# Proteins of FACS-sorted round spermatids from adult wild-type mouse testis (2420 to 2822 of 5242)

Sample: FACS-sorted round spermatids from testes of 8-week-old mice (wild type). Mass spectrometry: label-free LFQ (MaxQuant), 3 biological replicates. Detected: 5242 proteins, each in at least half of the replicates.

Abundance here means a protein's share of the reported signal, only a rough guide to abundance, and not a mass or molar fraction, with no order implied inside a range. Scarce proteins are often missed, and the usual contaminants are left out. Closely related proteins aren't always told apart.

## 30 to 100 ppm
Aar2 (Protein AAR2 homolog); Abcc1 (Multidrug resistance-associated protein 1); Abcd1 (ATP-binding cassette sub-family D member 1); Abhd17b (Alpha/beta hydrolase domain-containing protein 17B); Abhd5 (1-acylglycerol-3-phosphate O-acyltransferase ABHD5); Abitram (Protein Abitram); Acaca (Acetyl-CoA carboxylase 1); Acadm (Medium-chain specific acyl-CoA dehydrogenase, mitochondrial); Acads (Short-chain specific acyl-CoA dehydrogenase, mitochondrial); Adam5 (Disintegrin and metalloproteinase domain-containing protein 5); Afg3l2 (Mitochondrial inner membrane m-AAA protease component AFG3L2).
Agps (Alkyldihydroxyacetonephosphate synthase, peroxisomal); Aip (AH receptor-interacting protein); Aldh3a2 (Aldehyde dehydrogenase family 3 member A2); Alg8 (Dolichyl pyrophosphate Glc1Man9GlcNAc2 alpha-1,3-glucosyltransferase); Angel2 (Protein angel homolog 2); Ank2 (Ankyrin-2); Ankmy1 (Ankyrin repeat and MYND domain-containing protein 1); Anxa1 (Annexin A1); Ap3b1 (AP-3 complex subunit beta-1); Apeh (Acylamino-acid-releasing enzyme); Appl1 (DCC-interacting protein 13-alpha).
Arhgef2 (Rho guanine nucleotide exchange factor 2); Armc12 (Armadillo repeat-containing protein 12); Arpc2 (Actin-related protein 2/3 complex subunit 2); Arpc3 (Actin-related protein 2/3 complex subunit 3); Asf1a (Histone chaperone ASF1A); Atg4b (Cysteine protease ATG4B); Atg7 (Ubiquitin-like modifier-activating enzyme ATG7); Atp5if1 (ATPase inhibitor, mitochondrial); Aup1 (Lipid droplet-regulating VLDL assembly factor AUP1); Babam1 (BRISC and BRCA1-A complex member 1); Babam2 (BRISC and BRCA1-A complex member 2).
Baiap2 (BAR/IMD domain-containing adapter protein 2); Bbs1 (BBSome complex member BBS1); Bbs9 (Protein PTHB1); Bcas3 (BCAS3 microtubule associated cell migration factor); Bet1l (BET1-like protein); Blvrb (Flavin reductase (NADPH)); Brd2 (Bromodomain-containing protein 2); Brd7 (Bromodomain-containing protein 7); Brd8 (Bromodomain-containing protein 8); Brdt (Bromodomain testis-specific protein); Bri3bp (BRI3-binding protein).
Bud31 (Protein BUD31 homolog); Cadm1 (Cell adhesion molecule 1); Cand2 (Cullin-associated NEDD8-dissociated protein 2); Cap2 (Adenylyl cyclase-associated protein 2); Catsperd (Cation channel sperm-associated auxiliary subunit delta); Ccdc186 (Coiled-coil domain-containing protein 186); Ccdc89 (Coiled-coil domain-containing protein 89); Ccnh (Cyclin-H); Ccnk (Cyclin-K); Cd34 (Hematopoietic progenitor cell antigen CD34); Cdk1 (Cyclin-dependent kinase 1).
Cdk2 (Cyclin-dependent kinase 2); Cenpo (Centromere protein O); Cep85 (Centrosomal protein of 85 kDa); Cfap251 (Cilia- and flagella-associated protein 251); Cfap91 (Cilia- and flagella-associated protein 91); Chd1l (Chromodomain-helicase-DNA-binding protein 1-like); Chdh (Choline dehydrogenase, mitochondrial); Chkb (Choline/ethanolamine kinase); Chmp2a (Charged multivesicular body protein 2a); Cimip6 (Ciliary microtubule inner protein 6); Cluh (Clustered mitochondria protein homolog).
Cnnm4 (Metal transporter CNNM4); Cnot4 (CCR4-NOT transcription complex subunit 4); Cnpy3 (Protein canopy homolog 3); Cog8 (Conserved oligomeric Golgi complex subunit 8); Coq3 (Ubiquinone biosynthesis O-methyltransferase, mitochondrial); Coq6 (Ubiquinone biosynthesis monooxygenase COQ6, mitochondrial); Coq9 (Ubiquinone biosynthesis protein COQ9, mitochondrial); Coro1c (Coronin-1C); Cpeb4 (Cytoplasmic polyadenylation element-binding protein 4); Crocc (Rootletin); Csrp1 (Cysteine and glycine-rich protein 1).
Cstpp1 (Centriolar satellite-associated tubulin polyglutamylase complex regulator 1); Ctbp2 (C-terminal-binding protein 2); Ctnnd1 (Catenin delta-1); Cul9 (Cullin-9); Cwc15 (Spliceosome-associated protein CWC15 homolog); Cyth2 (Cytohesin-2); Dars2 (Aspartate--tRNA ligase, mitochondrial); Dctn3 (Dynactin subunit 3); Dctn5 (Dynactin subunit 5); Dctn6 (Dynactin subunit 6); Dcun1d1 (DCN1-like protein 1).
Ddah1 (N(G),N(G)-dimethylarginine dimethylaminohydrolase 1); Ddx19a (ATP-dependent RNA helicase DDX19A); Decr1 (2,4-dienoyl-CoA reductase [(3E)-enoyl-CoA-producing], mitochondrial); Derl1 (Derlin-1); Derl2 (Derlin-2); Dgke (Diacylglycerol kinase epsilon); Dhx30 (ATP-dependent RNA helicase DHX30); Dhx36 (ATP-dependent DNA/RNA helicase DHX36); Dhx58 (ATP-dependent RNA helicase DHX58); Dhx8 (ATP-dependent RNA helicase DHX8); Dicer1 (Endoribonuclease Dicer).
Dis3l2 (DIS3-like exonuclease 2); Dnaaf3 (Dynein axonemal assembly factor 3); Dnai3 (Dynein axonemal intermediate chain 3); Dnajb2 (DnaJ homolog subfamily B member 2); Dnajc19 (Mitochondrial import inner membrane translocase subunit TIM14); Dnajc21 (DnaJ homolog subfamily C member 21); Dnal4 (Dynein axonemal light chain 4); Dnmt1 (DNA (cytosine-5)-methyltransferase 1); Dpep1 (Dipeptidase 1); Drc3 (Dynein regulatory complex subunit 3); Dtd2 (D-aminoacyl-tRNA deacylase 2).
Dynlrb1 (Dynein light chain roadblock-type 1); Eapp (E2F-associated phosphoprotein); Efcab10 (EF-hand calcium-binding domain-containing protein 10); Efcab2 (Dynein regulatory complex protein 8); Ehd4 (EH domain-containing protein 4); Eif2b1 (Translation initiation factor eIF2B subunit alpha); Eif2s3x (Eukaryotic translation initiation factor 2 subunit 3, X-linked); Eipr1 (EARP and GARP complex-interacting protein 1); Elavl2/Elavl4 (ELAV-like protein 2); Elp2 (Elongator complex protein 2); Elp3 (Elongator complex protein 3).
Emc10 (ER membrane protein complex subunit 10); Emc2 (ER membrane protein complex subunit 2); Emc4 (ER membrane protein complex subunit 4); Eml4 (Echinoderm microtubule-associated protein-like 4); Enpp4 (Bis(5'-adenosyl)-triphosphatase enpp4); Eps15l1 (Epidermal growth factor receptor substrate 15-like 1); Exoc7 (Exocyst complex component 7); Fabp5 (Fatty acid-binding protein 5); Faf1 (FAS-associated factor 1); Fam135a (Protein FAM135A); Fdft1 (Squalene synthase).
Fech (Ferrochelatase, mitochondrial); Fkbp5 (Peptidyl-prolyl cis-trans isomerase FKBP5); Flnb (Filamin-B); Fmnl3 (Formin-like protein 3); Frey1 (Protein Frey); G6pdx (Glucose-6-phosphate 1-dehydrogenase X); Gak (Cyclin-G-associated kinase); Garin3 (Golgi-associated RAB2B interactor protein 3); Gcsh (Glycine cleavage system H protein, mitochondrial); Ggt7 (Glutathione hydrolase 7); Gins4 (DNA replication complex GINS protein SLD5).
Gm2a (Ganglioside GM2 activator); Gmds (GDP-mannose 4,6 dehydratase); Gmppa (Mannose-1-phosphate guanylyltransferase regulatory subunit alpha); Gmppb (Mannose-1-phosphate guanylyltransferase catalytic subunit beta); Gna11 (Guanine nucleotide-binding protein subunit alpha-11); Gnl2 (Nucleolar GTP-binding protein 2); Golt1b (Vesicle transport protein GOT1B); Got2 (Aspartate aminotransferase, mitochondrial); Gpcpd1 (Glycerophosphocholine phosphodiesterase GPCPD1); Grhpr (Glyoxylate reductase/hydroxypyruvate reductase); Grn (Progranulin).
Grwd1 (Glutamate-rich WD repeat-containing protein 1); Gss (Glutathione synthetase); Gtf2b (Transcription initiation factor IIB); Gtf2f2 (General transcription factor IIF subunit 2); Gtf2h3 (General transcription factor IIH subunit 3); Gtf2h4 (General transcription factor IIH subunit 4); Haus1 (HAUS augmin-like complex subunit 1); Haus4 (HAUS augmin-like complex subunit 4); Hccs (Holocytochrome c-type synthase); Hcfc1 (Host cell factor 1); Hcfc2 (Host cell factor 2).
Hdhd5 (Haloacid dehalogenase-like hydrolase domain-containing 5); Heatr3 (HEAT repeat-containing protein 3); Hexa (Beta-hexosaminidase subunit alpha); Hint3 (Adenosine 5'-monophosphoramidase HINT3); Hnrnph2 (Heterogeneous nuclear ribonucleoprotein H2); Hook2 (Protein Hook homolog 2); Hscb (Iron-sulfur cluster co-chaperone protein HscB); Ift20 (Intraflagellar transport protein 20 homolog); Ift52 (Intraflagellar transport protein 52 homolog); Igf2bp1 (Insulin-like growth factor 2 mRNA-binding protein 1); Inpp1 (Inositol polyphosphate 1-phosphatase).
Inpp5k (Inositol polyphosphate 5-phosphatase K); Ints14 (Integrator complex subunit 14); Ipo11 (Importin-11); Iqcg (Dynein regulatory complex protein 9); Isoc1 (Isochorismatase domain-containing protein 1); Isy1 (Pre-mRNA-splicing factor ISY1 homolog); Ivd (Isovaleryl-CoA dehydrogenase, mitochondrial); Kif27 (Kinesin-like protein KIF27); Kpna1 (Importin subunit alpha-5); Lactb (Serine beta-lactamase-like protein LACTB, mitochondrial); Lamtor1 (Ragulator complex protein LAMTOR1).
Lamtor3 (Ragulator complex protein LAMTOR3); Letm1 (Mitochondrial proton/calcium exchanger protein); Lig1 (DNA ligase 1); Lmf2 (Lipase maturation factor 2); Lonp1 (Lon protease homolog, mitochondrial); Lrrc36 (Leucine-rich repeat-containing protein 36); Lrrc40 (Leucine-rich repeat-containing protein 40); Lrrfip2 (Leucine-rich repeat flightless-interacting protein 2); Luc7l (Putative RNA-binding protein Luc7-like 1); Ly6k (Lymphocyte antigen 6K); Lypla2 (Acyl-protein thioesterase 2).
Macrod1 (ADP-ribose glycohydrolase MACROD1); Map1b (Microtubule-associated protein 1B); Map1s (Microtubule-associated protein 1S); Mapk9 (Mitogen-activated protein kinase 9); Marchf11 (E3 ubiquitin-protein ligase MARCHF11); Marcks (Myristoylated alanine-rich C-kinase substrate); Meaf6 (Chromatin modification-related protein MEAF6); Med27 (Mediator of RNA polymerase II transcription subunit 27); Mfap1b/Mfap1a (Microfibrillar-associated protein 1B); Mfn2 (Mitofusin-2); Mgst1 (Microsomal glutathione S-transferase 1).
Micos13 (MICOS complex subunit MIC13); Mipep (Mitochondrial intermediate peptidase); Mns1 (Meiosis-specific nuclear structural protein 1); Mphosph8 (M-phase phosphoprotein 8); Mrc1 (Macrophage mannose receptor 1); Mre11 (Double-strand break repair protein MRE11); Mrrf (Ribosome-recycling factor, mitochondrial); Msrb3 (Methionine-R-sulfoxide reductase B3, mitochondrial); Mta2 (Metastasis-associated protein MTA2); Mtarc2 (Mitochondrial amidoxime reducing component 2); Mtfr1l (Mitochondrial fission regulator 1-like).
Mtmr3 (Phosphatidylinositol-3,5-bisphosphate 3-phosphatase MTMR3); Mtmr6 (Phosphatidylinositol-3,5-bisphosphate 3-phosphatase MTMR6); Mycbp2 (E3 ubiquitin-protein ligase MYCBP2); Myl4 (Myosin light chain 4); Myo7a (Unconventional myosin-VIIa); Naa50 (N-alpha-acetyltransferase 50); Ncstn (Nicastrin); Ndufa12 (NADH dehydrogenase [ubiquinone] 1 alpha subcomplex subunit 12); Ndufa7 (NADH dehydrogenase [ubiquinone] 1 alpha subcomplex subunit 7); Nedd1 (Protein NEDD1); Nelfa (Negative elongation factor A).
Nelfb (Negative elongation factor B); Nf1 (Neurofibromin); Nipsnap2 (Protein NipSnap homolog 2); Npl (N-acetylneuraminate lyase); Nqo2 (Ribosyldihydronicotinamide dehydrogenase [quinone]); Nras (GTPase NRas); Nsun2 (RNA cytosine C(5)-methyltransferase NSUN2); Nt5c3b (7-methylguanosine phosphate-specific 5'-nucleotidase); Nt5dc1 (5'-nucleotidase domain-containing protein 1); Nudcd2 (NudC domain-containing protein 2); Nudt2 (Bis(5'-nucleosyl)-tetraphosphatase [asymmetrical]).
Nup107 (Nuclear pore complex protein Nup107); Nup133 (Nuclear pore complex protein Nup133); Nup43 (Nucleoporin Nup43); Nup58 (Nucleoporin p58/p45); Nup88 (Nuclear pore complex protein Nup88); Nxt1 (NTF2-related export protein 1); Oat (Ornithine aminotransferase, mitochondrial); Ogfr (Opioid growth factor receptor); Ormdl2 (ORM1-like protein 2); Otud4 (OTU domain-containing protein 4); Pacc1 (Proton-activated chloride channel).
Pcca (Propionyl-CoA carboxylase alpha chain, mitochondrial); Pdcd10 (Programmed cell death protein 10); Pdk2 ([Pyruvate dehydrogenase (acetyl-transferring)] kinase isozyme 2, mitochondrial); Pds5a (Sister chromatid cohesion protein PDS5 homolog A); Pef1 (Peflin); Pelo (Protein pelota homolog); Pex19 (Peroxisomal biogenesis factor 19); Pias2 (E3 SUMO-protein ligase PIAS2); Pithd1 (PITH domain-containing protein 1); Plec (Plectin); Poldip2 (Polymerase delta-interacting protein 2).
Poldip3 (Polymerase delta-interacting protein 3); Polr2a (DNA-directed RNA polymerase II subunit RPB1); Pomt1 (Protein O-mannosyl-transferase 1); Pomt2 (Protein O-mannosyl-transferase 2); Ppil4 (Peptidyl-prolyl cis-trans isomerase-like 4); Ppip5k2 (Inositol hexakisphosphate and diphosphoinositol-pentakisphosphate kinase 2); Ppp1r10 (Serine/threonine-protein phosphatase 1 regulatory subunit 10); Ppp1r13l (RelA-associated inhibitor); Ppp6r1 (Serine/threonine-protein phosphatase 6 regulatory subunit 1); Prkag2 (5'-AMP-activated protein kinase subunit gamma-2); Prkra (Interferon-inducible double-stranded RNA-dependent protein kinase activator A).
Prpf38a (Pre-mRNA-splicing factor 38A); Prpf40b (Pre-mRNA-processing factor 40 homolog B); Prpsap1 (Phosphoribosyl pyrophosphate synthase-associated protein 1); Prss43 (Serine protease 43); Psen1 (Presenilin-1); Psmd10 (26S proteasome non-ATPase regulatory subunit 10); Psme2 (Proteasome activator complex subunit 2); Ptgr2 (Prostaglandin reductase 2); Purb (Transcriptional regulator protein Pur-beta); Pwwp3a (PWWP domain-containing DNA repair factor 3A); Pycr2 (Pyrroline-5-carboxylate reductase 2).
Q9CRC3 (UPF0235 protein C15orf40 homolog); Q9D7E4 (UPF0449 protein C19orf25 homolog); Q9D937 (Uncharacterized protein C11orf98 homolog); Q9D9H8 (Mitochondrial protein C2orf69 homolog); Rab22a (Ras-related protein Rab-22A); Rab24 (Ras-related protein Rab-24); Rab8a (Ras-related protein Rab-8A); Rad50 (DNA repair protein RAD50); Rala (Ras-related protein Ral-A); Rbbp7 (Histone-binding protein RBBP7); Rbm15 (RNA-binding protein 15).
Rbm22 (Pre-mRNA-splicing factor RBM22); Rbm4b (RNA-binding protein 4B); Rbm5 (RNA-binding protein 5); Recql (ATP-dependent DNA helicase Q1); Relch (RAB11-binding protein RELCH); Rfc3 (Replication factor C subunit 3); Rfc5 (Replication factor C subunit 5); Rhot2 (Mitochondrial Rho GTPase 2); Rnf25 (E3 ubiquitin-protein ligase RNF25); Rogdi (Protein rogdi homolog); Rpia (Ribose-5-phosphate isomerase).
Rsc1a1 (Regulatory solute carrier protein family 1 member 1); Rwdd2a (RWD domain-containing protein 2A); Sacm1l (Phosphatidylinositol-3-phosphatase SAC1); Safb2 (Scaffold attachment factor B2); Sbno2 (Protein strawberry notch homolog 2); Scp2 (Sterol carrier protein 2); Scrn1 (Secernin-1); Scyl2 (SCY1-like protein 2); Sephs1 (Selenide, water dikinase 1); Sgpl1 (Sphingosine-1-phosphate lyase 1); Shmt2 (Serine hydroxymethyltransferase, mitochondrial).
Slc25a1 (Tricarboxylate transport protein, mitochondrial); Slc25a20 (Mitochondrial carnitine/acylcarnitine carrier protein); Slc41a3 (Solute carrier family 41 member 3); Slc7a6 (Y+L amino acid transporter 2); Smap2 (Stromal membrane-associated protein 2); Smarca4 (SWI/SNF-related matrix-associated actin-dependent regulator of chromatin subfamily A member 4); Smarcd2 (SWI/SNF-related matrix-associated actin-dependent regulator of chromatin subfamily D member 2); Smpd4 (Sphingomyelin phosphodiesterase 4); Snap29 (Synaptosomal-associated protein 29); Sox5/Sox6 (Transcription factor SOX-5); Spag17 (Sperm-associated antigen 17).
Spag8 (Sperm-associated antigen 8); Spata21 (Spermatogenesis-associated protein 21); Spr (Sepiapterin reductase); Srp68 (Signal recognition particle subunit SRP68); Ssr1 (Translocon-associated protein subunit alpha); Ssr4 (Translocon-associated protein subunit delta); Ssu72 (RNA polymerase II subunit A C-terminal domain phosphatase SSU72); Ssx2ip (Afadin- and alpha-actinin-binding protein); Stam (Signal transducing adapter molecule 1); Stard10 (START domain-containing protein 10); Stoml2 (Stomatin-like protein 2, mitochondrial).
Strbp (Spermatid perinuclear RNA-binding protein); Strn4 (Striatin-4); Stx17 (Syntaxin-17); Syvn1 (E3 ubiquitin-protein ligase synoviolin); Taf10 (Transcription initiation factor TFIID subunit 10); Tamm41 (Phosphatidate cytidylyltransferase, mitochondrial); Tasor2 (Protein TASOR 2); Tex2 (Testis-expressed protein 2); Tex29 (Testis-expressed protein 29); Thoc1 (THO complex subunit 1); Tigar (Fructose-2,6-bisphosphatase TIGAR).
Timm8a2 (Putative mitochondrial import inner membrane translocase subunit Tim8 A-B); Tjp1 (Tight junction protein 1); Tmem168 (Transmembrane protein 168); Tmem263 (Transmembrane protein 263); Tmod2 (Tropomodulin-2); Tmprss12 (Transmembrane protease serine 12); Tnpo2 (Transportin-2); Tppp2 (Tubulin polymerization-promoting protein family member 2); Trappc12 (Trafficking protein particle complex subunit 12); Trappc2 (Trafficking protein particle complex subunit 2); Trappc6b (Trafficking protein particle complex subunit 6B).
Trim69 (E3 ubiquitin-protein ligase TRIM69); Trmt1 (tRNA (guanine(26)-N(2))-dimethyltransferase); Tsfm (Elongation factor Ts, mitochondrial); Tsga10 (Testis-specific gene 10 protein); Ttc38 (Tetratricopeptide repeat protein 38); Ttll12 (Tubulin--tyrosine ligase-like protein 12); Tuba4a (Tubulin alpha-4A chain); Tubb2a/Tubb2b (Tubulin beta-2A chain); Txndc5 (Thioredoxin domain-containing protein 5); Txnrd1 (Thioredoxin reductase 1, cytoplasmic); Ube2g1 (Ubiquitin-conjugating enzyme E2 G1).
Ubr2 (E3 ubiquitin-protein ligase UBR2); Ugt1a7 (UDP-glucuronosyltransferase 1A7); Unc5c/Unc5b (Netrin receptor UNC5C); Upf2 (Regulator of nonsense transcripts 2); Uqcrq (Cytochrome b-c1 complex subunit 8); Uros (Uroporphyrinogen-III synthase); Use1 (Vesicle transport protein USE1); Usp40 (Ubiquitin carboxyl-terminal hydrolase 40); Usp42 (Ubiquitin carboxyl-terminal hydrolase 42); Usp8 (Ubiquitin carboxyl-terminal hydrolase 8); Vps25 (Vacuolar protein-sorting-associated protein 25).
Vps33b (Vacuolar protein sorting-associated protein 33B); Vps36 (Vacuolar protein-sorting-associated protein 36); Vps37a (Vacuolar protein sorting-associated protein 37A); Vps4b (Vacuolar protein sorting-associated protein 4B); Wbp2nl (Postacrosomal sheath WW domain-binding protein); Wdr18 (WD repeat-containing protein 18); Wdr41 (WD repeat-containing protein 41); Wdr5 (WD repeat-containing protein 5); Xpo5 (Exportin-5); Yif1b (Protein YIF1B); Ythdc1 (YTH domain-containing protein 1).
Zc3h11a (Zinc finger CCCH domain-containing protein 11A); Zc3hc1 (Zinc finger C3HC-type protein 1); Zfpl1 (Zinc finger protein-like 1); Znf385a (Zinc finger protein 385A); Znf622 (Cytoplasmic 60S subunit biogenesis factor ZNF622); Znf800 (Zinc finger protein 800); Zpr1 (Zinc finger protein ZPR1).